Homo sapiens ADGRE1 – Adhesion G protein-coupled receptor E1 [Q14246]

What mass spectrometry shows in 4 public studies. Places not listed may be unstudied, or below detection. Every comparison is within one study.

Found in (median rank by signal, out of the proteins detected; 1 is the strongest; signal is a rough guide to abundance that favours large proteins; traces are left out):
- iPSC-derived microglia — rank 2500 of 6700 (2 studies, 1800 to 3200)
- iPSC-derived macrophages — rank 5800 of 9100 (1 study)

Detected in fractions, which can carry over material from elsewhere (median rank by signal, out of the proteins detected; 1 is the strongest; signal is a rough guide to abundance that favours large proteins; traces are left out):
- monocytes, cell surface — rank 95 of 500 (1 study)

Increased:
- IFNα2a vs untreated — cell surface-enriched proteins from primary human CD14+ monocytes cultured overnight — 1.4x (n=5)
- LPS (24 h) vs unstimulated — human iPSC-derived macrophages (KOLF2 line) differentiated in culture — 2x (n=3)